Free fatty acids and eicosanoids in human urine from surgical patients with normal liver histology

Urine was collected from Foley catheters placed during routine surgery in adults whose liver biopsies showed normal histology. These patients served as the reference group in a study of nonalcoholic fatty liver disease. Free fatty acids and eicosanoids were measured by targeted mass spectrometry; the eicosanoids include prostaglandin metabolites and isoprostanes, which form when arachidonic acid is oxidized without enzymes.

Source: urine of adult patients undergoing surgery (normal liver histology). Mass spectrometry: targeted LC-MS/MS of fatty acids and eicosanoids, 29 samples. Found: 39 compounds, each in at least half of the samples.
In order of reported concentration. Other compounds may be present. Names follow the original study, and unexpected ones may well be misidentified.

FA 16:0: seen in 22 of 29; FA 18:0: seen in 20 of 29; FA 18:1: seen in 17 of 29; FA 18:2: seen in 25 of 29; FA 18:3: seen in 24 of 29; FA 16:1: seen in 22 of 29; FA 17:0: seen in 20 of 29; FA 24:0: seen in 22 of 29; FA 22:0: seen in 21 of 29; 2,3-Dinor-8-iso-PGF2a: seen in 28 of 29; FA 15:0: seen in 18 of 29; FA 20:4: seen in 24 of 29; FA 22:1: seen in 18 of 29; PGF3a: seen in 24 of 29; FA 26:0: seen in 19 of 29; FA 20:3: seen in 26 of 29; FA 22:6: seen in 25 of 29; FA 22:5: seen in 23 of 29; FA 17:1: seen in 20 of 29; FA 20:2: seen in 19 of 29.
FA 20:0: seen in 16 of 29; PGEM: seen in 23 of 29; FA 18:4: seen in 21 of 29; PGFM: seen in 26 of 29; FA 22:4: seen in 17 of 29; FA 22:2: seen in 16 of 29; FA 20:5: seen in 16 of 29; FA 23:0: seen in 20 of 29; FA 24:1: seen in 21 of 29; FA 22:3: seen in 19 of 29; 5-iso-PGF2alpha-VI: seen in 26 of 29; 13,14-dihydro-15-keto-PGE2: seen in 26 of 29; 8-iso-PGF2alpha III: seen in 27 of 29; 13,14-dihydro-15-keto-PGF2alpha: seen in 23 of 29; 13-HODE: seen in 28 of 29; 9-HODE: seen in 27 of 29; LTE4: seen in 24 of 29; 9,10-DiHOME: seen in 23 of 29; 12,13-DiHOME: seen in 19 of 29.

Palmitic, stearic, oleic and linoleic acids make up most of the measured signal, and the other fatty acids are far lower. Palmitic and stearic acids are also common laboratory and plasticware contaminants, so their levels should be read with some care.